## Man2c1 Alpha-mannosidase 2C1 in Mus musculus [Q91W89]

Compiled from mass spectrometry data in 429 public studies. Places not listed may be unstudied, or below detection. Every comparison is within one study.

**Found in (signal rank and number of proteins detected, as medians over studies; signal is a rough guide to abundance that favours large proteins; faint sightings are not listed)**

sperm; rank 520 of 4200 (3 studies, 340 to 650)
lens fiber cells; rank 430 of 2300 (1 study)
late 2-cell embryo; rank 900 of 5200 (2 studies, 780 to 1000)
late 1-cell embryo; rank 930 of 5200 (2 studies, 750 to 1100)
reticulocytes; rank 640 of 2500 (1 study)
MII oocytes; rank 1100 of 5200 (3 studies, 690 to 1200)
naive CD4+ T cells; rank 960 of 4200 (2 studies, 680 to 1200)
nucleus pulposus; rank 1100 of 4300 (1 study)
4-cell embryo; rank 1000 of 3600 (2 studies, 1000 to 1100)
liver endothelial cells; rank 1100 of 4100 (1 study)
thoracic aorta; rank 1600 of 7900 (1 study)
8-cell embryo; rank 970 of 2400 (3 studies, 970 to 1200)
glomeruli; rank 2000 of 9700 (1 study)
pancreatic islets; rank 1700 of 7200 (4 studies, 1200 to 3300)
microglia; rank 1600 of 6100 (8 studies, middle half 1500 to 2200)
muscle; rank 1200 of 3500 (1 study)
gonadal adipose tissue; rank 1700 of 6400 (1 study)
primary myoblasts; rank 1700 of 6000 (1 study)
pancreas; rank 1900 of 7000 (3 studies, 1600 to 2200)
aortic root; rank 1100 of 2400 (1 study)
thalamus; rank 2200 of 8800 (1 study)
midbrain; rank 1700 of 5100 (1 study)
forebrain; rank 2100 of 7600 (1 study)
cultured microglia; rank 2000 of 7000 (1 study)
nucleus accumbens; rank 1800 of 5400 (1 study)
back skin; rank 1500 of 3600 (1 study)
pericytes; rank 1800 of 5000 (1 study)
testis; rank 1900 of 5900 (7 studies, 930 to 3700)
embryo head; rank 2200 of 7400 (1 study)
morula; rank 1700 of 4300 (2 studies, 1200 to 2200)
2-cell embryo; rank 1100 of 1800 (2 studies, 1000 to 1200)
cortical cultures (Mus musculus with Human alphaherpesvirus 1); rank 1600 of 4100 (1 study)
lung fibroblasts; rank 2200 of 7100 (1 study)
B cells; rank 2100 of 6800 (2 studies, 1900 to 2400)
Th2 cells; rank 2200 of 7200 (2 studies, 1800 to 2600)
distal colon; rank 2000 of 6000 (1 study)
heart left ventricle; rank 1900 of 5000 (3 studies, 1500 to 2900)
activated CD4+ T cells; rank 1800 of 4600 (2 studies, 1500 to 2100)
liver sinusoidal endothelial cells; rank 2200 of 6500 (1 study)
cerebral cortex; rank 2200 of 6800 (7 studies, 1500 to 3200)
1-cell embryo; rank 1300 of 2500 (1 study)
submandibular gland; rank 1700 of 3900 (1 study)
AML cells; rank 2000 of 5600 (1 study)
spleen T cells; rank 1600 of 3300 (1 study)
metaphase II oocytes; rank 1100 of 1600 (1 study)
spleen; rank 2300 of 7000 (10 studies, middle half 1700 to 2900)
proximal colon; rank 2100 of 5900 (1 study)
subcutaneous adipose tissue; rank 2200 of 6200 (2 studies, 1700 to 2600)
subcutaneous white adipose tissue; rank 2200 of 6100 (3 studies, 1800 to 2900)
spinal cord macrophages; rank 2500 of 8400 (1 study)
stomach; rank 2400 of 7700 (3 studies, 2400 to 2500)
CD4+ T cells; rank 2400 of 7100 (7 studies, 2100 to 4100)
hypothalamus; rank 2200 of 6300 (5 studies, 1700 to 3800)
alveolar macrophages; rank 1800 of 4000 (1 study)
lung; rank 2300 of 6300 (15 studies, middle half 1600 to 2500)
bEnd.3 cells; rank 2100 of 5300 (2 studies, 1900 to 2300)
full-grown oocytes; rank 1600 of 3200 (2 studies, 1500 to 1800)
podocytes; rank 2500 of 7400 (1 study)
preosteoclasts; rank 2100 of 5600 (1 study)
cortical cultures; rank 1900 of 4200 (1 study)
muscle-tendon junction; rank 1700 of 3400 (1 study)
visceral adipose tissue; rank 2300 of 6300 (2 studies, 1800 to 2800)
cortical neurons (Mus musculus with West Nile virus); rank 2000 of 4800 (1 study)
corpus callosum; rank 2100 of 5100 (2 studies, 1700 to 2400)
activated B cells; rank 2600 of 7800 (2 studies, 1800 to 3300)
colon; rank 2300 of 6100 (6 studies, 830 to 4900)
epididymal white adipose tissue; rank 2300 of 6200 (3 studies, 2000 to 2600)
sublingual gland; rank 1800 of 3900 (1 study)
peritoneal macrophages; rank 2500 of 6800 (1 study)
oocytes; rank 1800 of 3600 (5 studies, 890 to 2900)
round spermatids; rank 2400 of 6100 (2 studies, 2000 to 2800)
lens; rank 1700 of 3100 (2 studies, 1300 to 2000)
astrocytes; rank 2500 of 6800 (2 studies, 1500 to 3500)
cytotoxic T cells; rank 2500 of 6600 (5 studies, 1900 to 3800)
jejunum; rank 2700 of 7600 (2 studies, 1400 to 4000)
cerebrospinal fluid; rank 1600 of 2800 (1 study)
blood progenitor cells; rank 2800 of 8300 (1 study)
fibroblasts; rank 2800 of 7900 (1 study)
sciatic nerve; rank 2600 of 6700 (4 studies, 1500 to 3000)
ileum; rank 2400 of 6100 (1 study)
cortical astrocytes; rank 2500 of 6500 (1 study)
dorsal root ganglion; rank 2800 of 7900 (3 studies, 1900 to 3600)
aorta; rank 2100 of 4400 (3 studies, 2100 to 2500)
large intestine; rank 2700 of 7300 (1 study)
brain; rank 2400 of 5800 (35 studies, middle half 2000 to 2800)
heart; rank 2200 of 4800 (14 studies, middle half 1700 to 2900)
MH22a cells; rank 2500 of 6300 (1 study)
brown adipose tissue; rank 2200 of 4700 (7 studies, 1200 to 2900)
adipose tissue; rank 2600 of 6500 (1 study)
thymus; rank 2900 of 7900 (2 studies)
spinal cord; rank 2400 of 5400 (2 studies)
colon (Mus musculus with Citrobacter rodentium); rank 2200 of 4700 (1 study)
olfactory bulb; rank 2300 of 4800 (2 studies, 1500 to 3000)
kidney; rank 2500 of 5700 (19 studies, middle half 2100 to 2600)
quadriceps muscle; rank 2300 of 4700 (2 studies, 1900 to 2700)
cortical neurons; rank 2800 of 6900 (3 studies, 2300 to 4700)
naive CD8+ T cells; rank 2300 of 4700 (2 studies, 2000 to 2600)
B16 cells; rank 2500 of 5600 (1 study)
dentate gyrus; rank 2300 of 4700 (1 study)
cancer-associated fibroblasts; rank 2500 of 5500 (1 study)
liver; rank 2500 of 5400 (55 studies, middle half 2100 to 2800)
oocytes and preimplantation embryos; rank 1700 of 2600 (1 study)
forepaw; rank 2000 of 3500 (1 study)
spleen B cells; rank 2600 of 5900 (2 studies, 2400 to 2800)
calvarial osteoblasts; rank 2300 of 4800 (1 study)
lung tumor; rank 2500 of 5500 (1 study)
alveolar type 2 cells; rank 2100 of 3700 (1 study)
heart infarct border zone; rank 1800 of 2900 (1 study)
spinal cord neural stem cells; rank 2500 of 5400 (1 study)
B16-F10 cells; rank 2900 of 7400 (1 study)
IMG microglial cells; rank 3000 of 7700 (2 studies, 2700 to 3300)
bone marrow inflammatory monocytes; rank 2800 of 6700 (1 study)
tendon; rank 2100 of 3600 (1 study)
neocortex; rank 2500 of 5100 (1 study)
osteoclasts; rank 2000 of 3400 (1 study)
hippocampus; rank 2400 of 4800 (29 studies, middle half 2000 to 2900)
lymph node T cells; rank 2900 of 7000 (1 study)
blastocyst; rank 2500 of 5100 (2 studies, 2200 to 2700)
bone marrow; rank 3000 of 7600 (2 studies, 2600 to 3500)
reprogrammed hepatocytes; rank 2200 of 3800 (1 study)
T cells; rank 2700 of 5700 (2 studies, 1900 to 3500)
bone marrow-derived macrophages; rank 2800 of 6200 (8 studies, middle half 2200 to 3100)
AML12 cells; rank 2700 of 5800 (2 studies, 2300 to 3100)
prefrontal cortex; rank 2700 of 5600 (4 studies, 2000 to 3000)
Hoxb8-derived macrophages; rank 2500 of 5100 (2 studies, 2100 to 3000)
lung neutrophils; rank 2200 of 4000 (2 studies, 1900 to 2600)
saliva; rank 1900 of 2700 (1 study)
gastrocnemius muscle; rank 2300 of 4300 (2 studies, 2300 to 2400)
ovary; rank 3000 of 6900 (2 studies, 2400 to 3600)
gonadal white adipocytes; rank 3100 of 7600 (1 study)
lineage-negative bone marrow cells; rank 2300 of 4000 (1 study)
glomerulus; rank 2600 of 5100 (2 studies, 2300 to 2900)
skeletal muscle; rank 2400 of 4200 (6 studies, 1900 to 2600)
neural retina; rank 2900 of 6200 (2 studies, 2800 to 3000)
cerebellum; rank 3000 of 6600 (5 studies, 2400 to 4000)
bone marrow neutrophils; rank 2400 of 4200 (1 study)
soleus muscle; rank 2600 of 4800 (5 studies, 1400 to 3000)
cortex; rank 2500 of 4200 (1 study)
brain endothelial cells; rank 2800 of 5500 (3 studies, 2400 to 3100)
hippocampal neurons; rank 3300 of 7300 (2 studies, 2900 to 3800)
mini-oocytes; rank 3000 of 6000 (1 study)
activated splenocytes; rank 2800 of 5000 (1 study)
neuroblastoma tumor; rank 3500 of 8200 (2 studies, 2400 to 4600)
N9 microglia; rank 3100 of 6300 (1 study)
CD8+ T cells; rank 3300 of 6800 (10 studies, middle half 2500 to 4000)
RAW264.7 cells; rank 2900 of 5300 (3 studies, 2300 to 3700)
striatum; rank 3100 of 6100 (6 studies, 1700 to 3200)
right atrium; rank 3000 of 5500 (2 studies, 2600 to 3300)
skin fibroblasts; rank 2900 of 5400 (1 study)
diaphragm; rank 3100 of 6100 (1 study)
cardiomyocytes; rank 3100 of 5800 (2 studies, 3000 to 3100)
glomerular endothelial cells; rank 2600 of 4000 (1 study)
right ventricle; rank 2900 of 4900 (3 studies, 2400 to 3200)
colon epithelial cells; rank 3600 of 7700 (1 study)
induced regulatory T cells; rank 2500 of 3800 (1 study)
left ventricle; rank 2900 of 4900 (4 studies, 2200 to 3200)
small intestine; rank 3200 of 6000 (2 studies, 3000 to 3300)
NIH-3T3 cells; rank 3300 of 6200 (4 studies, 1300 to 4100)
macrophages; rank 3100 of 5500 (2 studies, 2700 to 3400)
leukemia stem cells; rank 3200 of 6100 (2 studies, 2200 to 4300)
tenocytes; rank 3300 of 6200 (1 study)
BV-2 cells; rank 3700 of 8100 (1 study)
retina; rank 2800 of 4600 (8 studies, middle half 1500 to 3200)
kidney glomerulus; rank 3900 of 8800 (1 study)
left atrium; rank 3100 of 5300 (2 studies, 2700 to 3400)
NSC-34 cells; rank 3400 of 6300 (1 study)
muscle stem cells; rank 3300 of 5900 (2 studies, 2400 to 4300)
iKras PDAC cells; rank 3100 of 5100 (1 study)
circle of Willis; rank 2800 of 4000 (1 study)
Ba/F3 cells; rank 3200 of 5300 (2 studies, 2700 to 3600)
LLC cells; rank 3300 of 5500 (1 study)
bone marrow pro/pre-B cells; rank 2900 of 4200 (1 study)
kidney tubules; rank 3500 of 6100 (2 studies, 3300 to 3800)
somites; rank 3900 of 7500 (1 study)
peritoneal mast cells; rank 3100 of 4700 (1 study)
paw skin; rank 3800 of 6900 (2 studies, 3500 to 4100)
MIN6 cells; rank 4200 of 8300 (1 study)
anterior presomitic mesoderm; rank 4000 of 7500 (1 study)
intestine; rank 4000 of 7600 (3 studies, 1500 to 4500)
embryonic stem cells; rank 3900 of 7200 (6 studies, 3300 to 4200)
primary neurons; rank 4400 of 9200 (1 study)
C2C12 cells; rank 4000 of 7200 (1 study)
cardiac outflow tract; rank 3700 of 6200 (1 study)
spermatogonia; rank 4100 of 7300 (1 study)
immortalized macrophages; rank 3400 of 4900 (1 study)
γδT17 cells; rank 3800 of 6100 (1 study)
posterior presomitic mesoderm; rank 4200 of 7400 (1 study)
spinal cord stem cell cultures; rank 4300 of 7700 (1 study)
splenic red pulp macrophages; rank 3900 of 6400 (1 study)
embryonic fibroblasts; rank 4200 of 6900 (11 studies, middle half 3200 to 4500)
BMA3.1A7 cells; rank 3800 of 5500 (1 study)
pancreatic epithelial cells; rank 3700 of 5400 (1 study)
blood myeloid cells; rank 4000 of 6000 (1 study)
LM3 cells; rank 4000 of 5800 (1 study)
immortalized bone marrow-derived macrophages; rank 4300 of 6300 (1 study)
hematopoietic progenitor cells; rank 4500 of 6600 (1 study)
pluripotent stem cells; rank 4800 of 7000 (1 study)

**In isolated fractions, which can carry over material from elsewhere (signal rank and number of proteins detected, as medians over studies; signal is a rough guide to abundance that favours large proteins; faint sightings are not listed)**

mesothelial cells, cytosol; rank 1000 of 4200 (1 study)
bone marrow, cytoplasm; rank 1600 of 7300 (1 study)
hippocampus, cytosol; rank 1900 of 7800 (1 study)
cerebral cortex, cytosol; rank 2000 of 8200 (1 study)

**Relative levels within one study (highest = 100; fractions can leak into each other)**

8-cell embryo 100, 4-cell embryo 94, late 2-cell embryo 92, MII oocytes 90, down to blastocyst 38
cultured microglia 100, microglia 98, BV-2 cells 27
gonadal adipose tissue 100, subcutaneous white adipose tissue 95, heart 85, brain 75, down to liver 49
sciatic nerve 100, dorsal root ganglion 89, dorsal spinal cord 56, paw skin 46
fractions of neural stem cells: cytosol 100, whole 38, nucleus 12
fractions of 4T1 cells: 2800 g pellet 100, large extracellular vesicles 85, small extracellular vesicles 35, blebbisomes 20, down to motile vesicles 12

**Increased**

primary B cells from mouse lymph nodes, activated in culture; rapamycin vs no rapamycin, both with anti-IgM + anti-CD40 + IL-4: 1.6-fold (n=3)
primary B cells from mouse lymph nodes; MYCi361 vs untreated, both activated: 1.5-fold (n=3)
mouse EPP2 pancreatic cancer cells with doxycycline-induced Cas9; 50 nM rapamycin (40 h) vs DMSO in Ctu1 knockout cells: 1.5-fold (n=5)
mouse EPP2 pancreatic cancer cells with doxycycline-induced Cas9; 50 nM rapamycin (40 h) vs DMSO in Elp3 knockout cells: 1.7-fold (n=5)
heart tissue of mice; heterozygous Chchd10 mutant knock-in vs wild type: 1.5-fold (n=4)
neutrophils differentiated from mouse Hoxb8 cells for 4 days vs mouse Hoxb8 cell-derived progenitors, before differentiation; day 4 neutrophils vs day 0 progenitors, control cells: 1.5-fold (n=3)
kidney of adult mice; unilateral ureteral obstruction vs sham operation: 1.7-fold (n=5)
mouse kidney medullary (KM) cells; ethanol vs untreated, in Bbs4 knockout cells: quantified only in Bbs4 KO EtOH (n=3)
whole lenses of postnatal day 30 C57BL/6J mice vs whole lenses of postnatal day 1 C57BL/6J mice; postnatal day 30 vs postnatal day 1, wild type: 1.5-fold (n=3)
liver of male C57BL/6 mice; NPLC0393 vs no NPLC0393, both with CCl4: 1.3-fold (n=3)
cytoplasmic fraction of livers from 3-month-old C57BL/6 mice; hepatocyte-specific Atg7 knockout vs control: 1.6-fold
matrix vesicles isolated from extracellular matrix of MC3T3-E1 mouse osteoblast cultures; day 21 vs day 7 of osteogenic differentiation: 1.8-fold (n=3)
oocytes isolated from mouse ovaries; postnatal day 10 vs day 5: 1.7-fold (n=6)
oocytes isolated from mouse ovaries; postnatal day 15 vs day 10: 1.7-fold (n=6)

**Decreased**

primary B cells from mouse lymph nodes; activated vs naive: 2.4-fold (n=3)
B cells purified from lymph nodes of adult C57BL/6 mice; anti-CD40 (40 h) vs naive: 1.6-fold (n=3)
B cells purified from lymph nodes of adult C57BL/6 mice; anti-CD40 + IL-4 (40 h) vs naive: 1.6-fold (n=3)
blastocysts from C57BL/6J female x PWK/PhJ male mice, cultured in vitro from 8-cell embryos vs full-grown oocytes of C57BL/6J female mice; blastocyst vs full-grown oocyte: 5.1-fold (n=2)
mouse C3H10T1/2 cells; Acly shRNA knockdown vs control: 1.6-fold (n=3)
CD8+ T cells from wild-type mice; CD3/CD28 stimulation for 48 h vs not stimulated, Foxk1 knockout: 1.8-fold (n=4)
EpCAM+ colonic epithelial cells sorted from distal colon of C57BL/6 mice; wild-type C. rodentium-attached cells (6 dpi) vs uninfected: 3.1-fold (n=3)
EpCAM+ colonic epithelial cells sorted from distal colon of C57BL/6 mice; CRM12 C. rodentium-attached cells (6 dpi) vs uninfected: 2.7-fold (n=3)
mouse embryonic fibroblasts and early iPSC colonies during reprogramming with Yamanaka factors; CYLD-deficient vs wild-type, day 3 of reprogramming: 1.9-fold (n=3)
mouse embryonic fibroblasts and early iPSC colonies during reprogramming with Yamanaka factors; CYLD-deficient vs wild-type, day 4 of reprogramming: 1.6-fold (n=3)
mouse embryonic stem cell-derived gastruloids; 48 h vs 0 h: 2.3-fold (n=3)
mouse embryonic stem cell-derived gastruloids; 72 h vs 0 h: 1.7-fold (n=3)
immortalized mouse macrophages (wild type); LPS (6 h) vs untreated: 2.7-fold (n=3)
immortalized mouse macrophages (wild type); LPS (24 h) vs untreated: 2-fold (n=3)
immortalized mouse macrophages with CRISPR MARCKS knockout; LPS (6 h) vs untreated, in MARCKS knockout cells: 2.4-fold (n=3)
inguinal white adipose tissue of adult male C57BL/6J mice; high-fat diet-induced obesity vs chow-fed control: 1.9-fold (n=5)
oocyte-like cells (mini-oocytes) induced in culture from mouse embryonic stem cells vs fully grown oocytes collected from ovaries of mice; 4F mini-oocytes (day 21) vs in vivo fully grown oocytes: 2.7-fold (n=3)
oocyte-like cells (mini-oocytes) induced in culture from mouse embryonic stem cells vs fully grown oocytes collected from ovaries of mice; 8F mini-oocytes (day 21) vs in vivo fully grown oocytes: 2-fold (n=3)
naive CD4+ T cells purified from spleens of mice; 24 h activation with anti-CD3/CD28 vs resting, young mice: 1.6-fold (n=3)
superior mesenteric artery of 14-week-old mice; smooth muscle-specific LRP1 knockout vs wild type: 2.3-fold (n=4)

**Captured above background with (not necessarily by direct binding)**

streptavidin pull-downs of APEX2-biotinylated proteins from the striatum of adult mice with Anxa1-Cre-targeted dopamine axons; Anxa1-Cre APEX2 pull-down vs Cre-negative control, Lrrk2 G2019S vehicle: quantified only in G2019S vehicle (n=3)

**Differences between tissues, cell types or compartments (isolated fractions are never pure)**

extracellular vesicles from mouse 4T1 breast cancer cells; MoVes vs large EVs: 8-fold lower (n=3)
Mus musculus; dorsal spinal cord vs dorsal root ganglia: 1.5-fold lower (n=6)
Mus musculus nuclear extract; lung vs liver, ZT7: 2.5-fold higher (n=3)
mouse neural stem cells; nucleus vs cytosol: 6.6-fold lower (n=4)
Mus musculus; thymus vs spleen: quantified only in spleen (n=3)